**Hspbap1 HSPB1-associated protein 1 in Mus musculus**

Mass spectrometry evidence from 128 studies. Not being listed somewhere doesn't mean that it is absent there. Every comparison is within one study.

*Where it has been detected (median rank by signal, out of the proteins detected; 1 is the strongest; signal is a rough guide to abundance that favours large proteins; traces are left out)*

* embryonic stem cells  rank 1100 of 5000 (24 studies, middle half 950 to 1400)
* spermatogonia  rank 1400 of 5900 (2 studies, 1300 to 1500)
* pluripotent stem cells  rank 1700 of 7000 (1 study)
* spermatocytes  rank 1700 of 7000 (1 study)
* gastruloids  rank 1500 of 5000 (1 study)
* LM3 cells  rank 1800 of 5800 (1 study)
* blastocyst  rank 1600 of 4400 (3 studies, 1100 to 1800)
* embryo  rank 1800 of 5400 (2 studies, 1400 to 2200)
* pancreatic cancer organoids  rank 1800 of 5100 (1 study)
* retinal progenitor cells  rank 1800 of 4700 (1 study)
* CGR8 cells  rank 2000 of 6000 (1 study)
* mIMCD-3 cells  rank 1900 of 5100 (2 studies, 1400 to 2400)
* ML-1 cells  rank 2300 of 7000 (1 study)
* LLC cells  rank 2000 of 5500 (1 study)
* morula  rank 1900 of 4300 (2 studies, 890 to 2800)
* MH22a cells  rank 2300 of 6300 (1 study)
* head  rank 2300 of 5800 (1 study)
* podocytes  rank 2700 of 7400 (1 study)
* MEF cells  rank 2200 of 5100 (1 study)
* posterior presomitic mesoderm  rank 2800 of 7400 (1 study)
* somites  rank 2800 of 7500 (1 study)
* naive CD4+ T cells  rank 2200 of 4500 (1 study)
* anterior presomitic mesoderm  rank 2900 of 7500 (1 study)
* peritoneal macrophages  rank 2800 of 6800 (1 study)
* Th2 cells  rank 2900 of 7200 (1 study)
* neural stem cells  rank 2700 of 6200 (2 studies, 2400 to 3100)
* BV-2 cells  rank 2800 of 6200 (3 studies, 1200 to 3900)
* testis  rank 3300 of 8400 (3 studies, 2900 to 5500)
* embryonic fibroblasts  rank 3000 of 6700 (13 studies, middle half 2600 to 3500)
* CLU177 cells  rank 2400 of 4100 (1 study)
* B cells  rank 3100 of 6800 (2 studies, 2400 to 3900)
* CD4+ T cells  rank 3300 of 7200 (4 studies, 2300 to 4100)
* E0771 cells  rank 3000 of 6000 (1 study)
* Hepa 1-6 cells  rank 3000 of 6100 (2 studies, 2900 to 3200)
* round spermatids  rank 3100 of 6100 (2 studies, 2900 to 3200)
* activated CD4+ T cells  rank 2700 of 4600 (2 studies, 2200 to 3200)
* B16-F10 cells  rank 3500 of 7400 (1 study)
* tenocytes  rank 3200 of 6200 (1 study)
* activated splenocytes  rank 3000 of 5000 (1 study)
* lymph node T cells  rank 3500 of 7000 (1 study)
* kidney medullary cells  rank 2800 of 4200 (1 study)
* BMA3.1A7 cells  rank 3200 of 5500 (1 study)
* C2C12 cells  rank 3700 of 7200 (1 study)
* MIN6 cells  rank 4100 of 8300 (1 study)
* CD8+ T cells  rank 3800 of 7100 (6 studies, 2900 to 4600)
* pancreatic cancer cells  rank 3800 of 7100 (1 study)
* colon  rank 4500 of 8700 (2 studies, 3800 to 5100)
* neuroblastoma tumor  rank 4400 of 8200 (2 studies, 2800 to 6000)
* T cells  rank 4000 of 6500 (2 studies)
* activated B cells  rank 4500 of 7800 (2 studies, 4400 to 4600)
* spleen  rank 4500 of 7600 (2 studies, 4100 to 4800)
* lung adenocarcinoma cells  rank 3800 of 5500 (1 study)
* small cell lung cancer cells  rank 3900 of 5700 (1 study)
* blood progenitor cells  rank 4700 of 8300 (1 study)
* primary myoblasts  rank 4000 of 6000 (1 study)
* NIH-3T3 cells  rank 4300 of 6800 (2 studies, 3900 to 4600)
* thymus  rank 4700 of 8000 (1 study)
* embryo head  rank 4600 of 7400 (1 study)
* spinal cord macrophages  rank 4900 of 8400 (1 study)
* fibroblasts  rank 4300 of 6400 (2 studies, 3100 to 5500)
* hematopoietic progenitor cells  rank 4400 of 6600 (1 study)
* hepatoma cells  rank 5100 of 8600 (1 study)
* lung  rank 5200 of 8300 (2 studies, 4300 to 6100)
* IMG microglial cells  rank 4900 of 7300 (1 study)
* microglia  rank 4900 of 7200 (2 studies, 4700 to 5100)
* glomeruli  rank 5800 of 9700 (1 study)
* kidney  rank 7200 of 11000 (1 study)

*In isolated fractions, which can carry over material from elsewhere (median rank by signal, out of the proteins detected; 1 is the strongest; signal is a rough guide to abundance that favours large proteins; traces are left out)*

* stem cells, chromatin  rank 840 of 4300 (1 study)
* embryonic stem cells, chromatin  rank 1300 of 5700 (2 studies, 970 to 1600)
* bone marrow, cytoplasm  rank 1700 of 8000 (1 study)

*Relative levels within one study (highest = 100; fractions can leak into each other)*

* blastocyst 100, 8-cell embryo 41, morula 40, 4-cell embryo 34, down to MII oocytes 26
* BV-2 cells 100, microglia 41, cultured microglia 14
* fractions of neural stem cells: cytosol 100, whole 53, nucleus 12

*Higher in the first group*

* B cells purified from lymph nodes of adult C57BL/6 mice | anti-IgM + anti-CD40 + IL-4 (40 h) vs naive | 1.7x (n=3)
* B cells purified from lymph nodes of adult C57BL/6 mice | anti-IgM + IL-4 (40 h) vs naive | 1.5x (n=3)
* blastocysts from C57BL/6J female x PWK/PhJ male mice, cultured in vitro from 8-cell embryos vs full-grown oocytes of C57BL/6J female mice | blastocyst vs full-grown oocyte | quantified only in Blastocyst (n=2)
* mouse embryonic fibroblasts and early iPSC colonies during reprogramming with Yamanaka factors | day 3 vs day 0 of reprogramming, wild-type | 1.9x (n=3)
* immortalized mouse embryonic fibroblasts | Clpp knockout vs control, both with non-targeting siRNA | 1.8x (n=3)
* immortalized mouse embryonic fibroblasts | Clpp knockout plus Lonp1 knockdown vs control | 2x (n=3)
* cultured primary mouse mast cells | IgE and IL-4 vs untreated | 2.1x (n=4)
* pancreas of mice | cerulein-induced acute pancreatitis vs sham | 2.4x (n=6)
* sorted blood reticulocytes of mice | Ube2h conditional knockout (Vav1-Cre) vs wild type | 1.3x (n=3)
* sorted male germ cells from mouse testis | round spermatids vs late diplotene spermatocytes | 1.8x (n=3)

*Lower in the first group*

* membrane fraction of bone marrow cells from INR leukemic mice co-cultured with bone marrow endothelial cells | Compound 27 Elovl1 inhibitor (7 days) vs vehicle | 1.7x (n=3)
* primary CD4+ T cells from mice transduced with a Foxk1 vector vs primary CD4+ T cells from mice transduced with an empty vector | FOXK1 overexpression vs empty vector, both activated with CD3/CD28 for 24 h | 1.6x (n=4)
* mouse CD8 T cells activated and expanded in culture for 8 days | Dot1l knockout vs wild type | 1.5x (n=4)
* mouse embryonic fibroblasts and early iPSC colonies during reprogramming with Yamanaka factors | CYLD-deficient vs wild-type, day 3 of reprogramming | 1.8x (n=3)
* mouse embryonic fibroblasts and early iPSC colonies during reprogramming with Yamanaka factors | CYLD-deficient vs wild-type, day 4 of reprogramming | 1.8x (n=3)
* mouse embryonic stem cell-derived gastruloids | 96 h vs 0 h | 1.8x (n=3)
* mouse embryonic stem cell-derived gastruloids | 120 h vs 0 h | 2.1x (n=3)
* mouse embryonic stem cell-derived gastruloids | 72 h vs 0 h | 2.1x (n=3)
* mouse embryonic fibroblast (MEF) cells | osmotic stress (sucrose 450 mosm/L, 24 h) vs control medium, both mock transfected | 2.7x (n=5)
* mouse embryonic fibroblast (MEF) cells | osmotic stress (sucrose 450 mosm/L, 24 h) vs control medium, both Bpgm knockdown | 1.9x (n=5)
* sorted male germ cells from mouse testis | zygotene vs leptotene spermatocytes | 1.8x (n=3)
* subcutaneous white adipose tissue of male C57BL/6J mice | cold (5 °C) vs thermoneutral (30 °C), 3 weeks | quantified only in sWAT thermoneutral (n=5)

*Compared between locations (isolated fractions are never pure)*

* FACS-sorted cells from mouse embryonic stem cell-derived gastruloids | BFP-positive vs reporter-negative cells | 1.8x higher (n=3)
* mouse neural stem cells | nucleus vs whole cell input | 4x lower (n=4)
* mouse neural stem cells | nucleus vs cytosol | 7.8x lower (n=4)
* Mus musculus | pDC vs cDC2 | 1.6x higher (n=4)

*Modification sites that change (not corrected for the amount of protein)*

* S406 phosphorylation (Q8BK58): mouse embryonic stem cells grown in SILAC medium | etoposide (0.5 µM, 4 h) vs untreated | 5.5x higher (n=2)
* S412 phosphorylation (Q8BK58): mouse embryonic stem cells grown in SILAC medium | etoposide (0.5 µM, 4 h) vs untreated | 5.7x higher (n=2)